**Eukaryotic translation initiation factor 1A (Eif1a), Mus musculus [Q60872]**

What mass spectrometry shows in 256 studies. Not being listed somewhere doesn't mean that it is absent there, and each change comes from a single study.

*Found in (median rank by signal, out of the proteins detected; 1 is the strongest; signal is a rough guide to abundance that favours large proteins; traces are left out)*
small cell lung cancer cells — rank 290 of 5700 (1 study)
bone marrow inflammatory monocytes — rank 330 of 6700 (1 study)
Hoxb8-FL cells — rank 290 of 2600 (1 study)
spinal cord stem cell cultures — rank 570 of 7700 (1 study)
Hepa 1-6 cells — rank 510 of 6100 (2 studies, 450 to 580)
Paneth cells — rank 490 of 4600 (1 study)
Paneth cells (Mus musculus with Salmonella enterica) — rank 570 of 4600 (1 study)
cultured microglia — rank 720 of 7000 (1 study)
primary myoblasts — rank 720 of 6000 (1 study)
Th2 cells — rank 810 of 7200 (2 studies, 640 to 990)
pancreatic epithelial cells — rank 710 of 5400 (1 study)
spermatogonia — rank 870 of 7300 (1 study)
E0771 cells — rank 820 of 6000 (1 study)
calvarial osteoblasts — rank 750 of 4800 (1 study)
spermatocytes — rank 980 of 7000 (1 study)
AML12 cells — rank 730 of 3700 (1 study)
naive CD8+ T cells — rank 970 of 4700 (2 studies, 690 to 1300)
NIH-3T3 cells — rank 1000 of 4800 (4 studies, 390 to 2600)
IMG microglial cells — rank 1300 of 7700 (2 studies, 1100 to 1500)
3T3-L1 adipocytes — rank 820 of 3000 (1 study)
round spermatids — rank 1200 of 6100 (2 studies)
blood basophils — rank 930 of 3700 (1 study)
lymph node T cells — rank 1300 of 7000 (1 study)
colon (Mus musculus with Citrobacter rodentium) — rank 1100 of 4700 (1 study)
lung neutrophils — rank 1100 of 3800 (1 study)
prostate — rank 980 of 3100 (2 studies, 860 to 1100)
T-cell blasts — rank 1200 of 4100 (1 study)
testis — rank 1500 of 7200 (5 studies, 1400 to 1800)
activated B cells — rank 1600 of 7800 (2 studies, 1300 to 1900)
AML cells — rank 1400 of 5600 (1 study)
cortical GFP-negative cells — rank 1300 of 4700 (1 study)
intestine — rank 1600 of 7600 (3 studies, 650 to 3000)
pancreas — rank 1600 of 7000 (3 studies, 1100 to 3000)
immortalized bone marrow-derived macrophages — rank 1300 of 4400 (3 studies, 560 to 2100)
C2C12 myotubes — rank 1500 of 5400 (2 studies, 930 to 2000)
rod photoreceptors — rank 670 of 1100 (1 study)
Ba/F3 cells — rank 1100 of 2900 (1 study)
bone marrow-derived macrophages — rank 1600 of 6100 (9 studies, middle half 1400 to 2300)
reprogrammed hepatocytes — rank 1300 of 3800 (1 study)
mIMCD-3 cells — rank 1500 of 5100 (2 studies, 980 to 2100)
BV-2 cells — rank 1700 of 6200 (3 studies, 670 to 3100)
bone marrow — rank 1600 of 5700 (2 studies, 520 to 2800)
CD8+ T cells — rank 1800 of 7100 (9 studies, middle half 820 to 2500)
cerebrospinal fluid — rank 1100 of 2800 (1 study)
glomerular endothelial cells — rank 1400 of 4000 (1 study)
LLC cells — rank 1700 of 5500 (1 study)
bone marrow neutrophils — rank 1300 of 3400 (1 study)
retina — rank 1400 of 3800 (8 studies, middle half 1300 to 1600)
glomerulus — rank 1900 of 7400 (2 studies, 770 to 3100)
microglia — rank 1900 of 7000 (5 studies, 560 to 3200)
γδT17 cells — rank 1800 of 6100 (1 study)
pulmonary artery smooth muscle cells — rank 1100 of 2200 (1 study)
colon — rank 2200 of 8800 (3 studies, 1700 to 5000)
cytotoxic T cells — rank 2000 of 6700 (4 studies, 1100 to 2700)
bone marrow-derived macrophages (Mus musculus with Mycobacterium avium) — rank 1200 of 2100 (1 study)
liver — rank 1800 of 5200 (38 studies, middle half 1200 to 2300)
mesangial cells — rank 1500 of 3500 (1 study)
spleen — rank 2200 of 7500 (7 studies, 1800 to 4300)
embryonic stem cells — rank 1800 of 4900 (16 studies, middle half 1400 to 2100)
gastruloids — rank 1800 of 5000 (1 study)
RAW264.7 cells — rank 1900 of 5100 (2 studies, 850 to 2900)
podocytes — rank 1600 of 3500 (1 study)
monocytic MDSCs — rank 1100 of 1900 (1 study)
neuroblastoma tumor — rank 2400 of 8200 (2 studies, 590 to 4300)
spinal cord macrophages — rank 2500 of 8400 (1 study)
striatum — rank 2400 of 7800 (3 studies, 2300 to 2400)
alveolar type 2 cells — rank 1700 of 3700 (1 study)
cecum — rank 1800 of 4200 (1 study)
lung fibroblasts — rank 2300 of 7100 (1 study)
kidney glomerulus — rank 2700 of 8800 (1 study)
cardiomyocytes — rank 2100 of 5500 (1 study)
B16 cells — rank 2200 of 5600 (1 study)
reticulocytes — rank 1300 of 2000 (1 study)
MH22a cells — rank 2400 of 6300 (1 study)
embryonic fibroblasts — rank 2300 of 5700 (16 studies, middle half 1500 to 3300)
CD4+ T cells — rank 2300 of 5900 (4 studies, 1200 to 4400)
lung — rank 2500 of 6600 (7 studies, 860 to 6300)
anterior presomitic mesoderm — rank 2700 of 7500 (1 study)
colon epithelium (Mus musculus with Citrobacter rodentium) — rank 2500 of 6300 (1 study)
somites — rank 2700 of 7500 (1 study)
intestinal epithelial cells — rank 2700 of 7300 (1 study)
brain — rank 2500 of 6100 (7 studies, 1900 to 6400)
thymus — rank 3100 of 7900 (2 studies, 1100 to 5000)
gonadal white adipocytes — rank 3000 of 7600 (1 study)
neural stem cells — rank 2700 of 6000 (2 studies, 810 to 4600)
CLU177 cells — rank 2200 of 4100 (1 study)
gastric epithelial cells — rank 2300 of 4400 (1 study)
heart left ventricle — rank 2500 of 5000 (1 study)
heart — rank 2200 of 3900 (4 studies, 1600 to 3800)
kidney medullary cells — rank 2300 of 4200 (1 study)
head — rank 2900 of 5800 (1 study)
iKras PDAC cells — rank 2700 of 5100 (1 study)
C2C12 cells — rank 3300 of 7200 (1 study)
posterior presomitic mesoderm — rank 3300 of 7400 (1 study)
skeletal muscle — rank 3500 of 7500 (2 studies, 3400 to 3600)
kidney — rank 3000 of 5200 (9 studies, middle half 2400 to 3500)
visceral adipose tissue — rank 3300 of 6300 (2 studies, 1900 to 4700)
thalamus — rank 3900 of 8800 (1 study)
T cells — rank 3300 of 6100 (3 studies, 820 to 3900)
embryo — rank 3200 of 5700 (1 study)
blood progenitor cells — rank 3900 of 8300 (1 study)
pancreatic islets — rank 3600 of 7200 (2 studies, 2100 to 5100)
stomach — rank 3800 of 8000 (2 studies, 2600 to 5100)
brown adipose tissue — rank 3500 of 6100 (3 studies, 1900 to 4900)
retinal progenitor cells — rank 3100 of 4700 (1 study)
hippocampus — rank 3000 of 4300 (5 studies, 320 to 3800)
pancreatic cancer cells — rank 3800 of 7100 (1 study)
pluripotent stem cells — rank 4000 of 7000 (1 study)
pericytes — rank 3400 of 5000 (1 study)
MutuDC cells — rank 3500 of 5200 (1 study)
subcutaneous adipose tissue — rank 4800 of 8700 (1 study)
glomeruli — rank 5100 of 9700 (1 study)
B cells — rank 4100 of 6000 (1 study)
MIN6 cells — rank 5700 of 8300 (1 study)

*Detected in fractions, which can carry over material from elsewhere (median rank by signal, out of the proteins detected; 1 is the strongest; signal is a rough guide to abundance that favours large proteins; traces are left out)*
stem cells, chromatin — rank 310 of 4300 (1 study)
bone marrow, cytoplasm — rank 470 of 8000 (1 study)
embryonic stem cells, chromatin — rank 1200 of 7900 (1 study)
heart, decellularized extracellular matrix — rank 760 of 2600 (1 study)
small intestinal epithelial cells, cytosol — rank 1100 of 4900 (1 study)
bone marrow, membranes — rank 1700 of 8500 (1 study)
liver, cytoplasm — rank 1600 of 6600 (1 study)

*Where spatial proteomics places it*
mitochondrion (UniProt gives cytoplasm) — liver

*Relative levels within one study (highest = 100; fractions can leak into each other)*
liver 100, kidney 69, brain 31

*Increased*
LPS + IL-4 stimulation vs naive, in primary B cells from mouse lymph nodes, activated in culture: 1.9× (n=3)
activated vs naive, in primary B cells from mouse lymph nodes: 1.8× (n=3)
anti-IgM (40 h) vs naive, in B cells purified from lymph nodes of adult C57BL/6 mice: 1.6× (n=3)
anti-IgM + anti-CD40 (40 h) vs naive, in B cells purified from lymph nodes of adult C57BL/6 mice: 1.7× (n=3)
anti-IgM + anti-CD40 + IL-4 (40 h) vs naive, in B cells purified from lymph nodes of adult C57BL/6 mice: 2× (n=3)
anti-IgM + IL-4 (40 h) vs naive, in B cells purified from lymph nodes of adult C57BL/6 mice: 1.8× (n=3)
leukemia with heterozygous mutant IL7R vs control pro/pre-B cells, in sorted CD45-intermediate B220-intermediate IgM-negative pro- and pre-B cell precursors from bone marrow of mice: 3.2× (n=3)
leukemia with homozygous mutant IL7R vs control pro/pre-B cells, in sorted CD45-intermediate B220-intermediate IgM-negative pro- and pre-B cell precursors from bone marrow of mice: 3.3× (n=3)
heterozygous Chchd10 mutant knock-in vs wild type, in heart tissue of mice: 2× (n=4)
AAV wild-type Rbm20 vs PBS, in wild-type mice, in hearts of mice: 1.4× (n=4)
hypoxia (10% O2) 48 h vs normoxia, in mouse HL-1 cardiomyocyte cells: 1.6× (n=3)
Coxiella burnetii infection vs uninfected, in extracellular vesicles from J774 mouse macrophage cultures: 2.2×
SEKI melanoma xenograft cachexia vs tumour-free controls, females, in liver of BALB/c nude mice: 1.9× (n=2)
SEKI melanoma xenograft cachexia vs tumour-free controls, males, in liver of BALB/c nude mice: 1.6× (n=2)
NPLC0393 vs no NPLC0393, both with CCl4, in liver of male C57BL/6 mice: 1.4× (n=3)
HPRT1 DsiRNA lipid nanoparticles vs no lipid nanoparticles, wild type, in liver of mice: 4.4× (n=3)
IgE and IL-33 vs untreated, in cultured primary mouse mast cells: 2.8× (n=4)
IL-4 and IL-33 vs untreated, in cultured primary mouse mast cells: 3.4× (n=4)
IgE, IL-4 and IL-33 vs untreated, in cultured primary mouse mast cells: 3.9× (n=4)
valinomycin vs vehicle, in mouse NIH-3T3 fibroblasts: 3.2× (n=3)
Pkp2 conditional knockout vs control, in right ventricle of mice: 1.6× (n=5)
smooth muscle-specific LRP1 knockout vs wild type, in superior mesenteric artery of 14-week-old mice: quantified only in LRP1 knockout (n=4)
high-fat diet vs control diet, in visceral white adipose tissue of adult male C57BL/6 mice: 13× (n=6)

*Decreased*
LPS (48 h) vs unchallenged, mannose receptor knockout mice, in bronchoalveolar lavage fluid of mice: 2.7×
DSS colitis day 80 vs healthy, in decellularized extracellular matrix of colon from mice: 2.8× (n=5)
CYLD-deficient vs wild-type, day 3 of reprogramming, in mouse embryonic fibroblasts and early iPSC colonies during reprogramming with Yamanaka factors: 4.8× (n=3)
48 h vs 0 h, in mouse embryonic stem cell-derived gastruloids: 1.5× (n=3)
32 °C vs 37 °C, both in 350 mOsm/l medium, in quiescent primary lung fibroblasts from mice, grown to confluence in culture: 1.4× (n=2)
day 21 vs day 7 of osteogenic differentiation, in matrix vesicles isolated from extracellular matrix of MC3T3-E1 mouse osteoblast cultures: 1.9× (n=3)
early pachytene vs zygotene spermatocytes, in sorted male germ cells from mouse testis: 1.5× (n=3)

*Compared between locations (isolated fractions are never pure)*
kidney vs brain, in Mus musculus: 2.2× higher (n=2)
kidney vs liver, ZT7, in Mus musculus nuclear extract: 4.3× lower (n=3)
kidney vs liver, ZT10, in Mus musculus nuclear extract: 3.8× lower (n=3)
liver vs brain, in Mus musculus: 3.3× higher (n=2)
lung vs liver, ZT7, in Mus musculus nuclear extract: 7.2× lower (n=3)
lung vs liver, ZT10, in Mus musculus nuclear extract: 5.3× lower (n=3)
nucleus vs cytosol, in mouse neural stem cells: 1.6× lower (n=4)
exosomes vs parental cell lysate, in Mus musculus T-cell blasts: 1.5× lower (n=3)

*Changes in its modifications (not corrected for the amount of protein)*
S21 phosphorylation (Q60872): high KCl (56 mM, 5 min) vs low KCl (5.6 mM, 5 min), in cultured hippocampal neurons from mouse embryos (DIV21): 2× higher (n=4)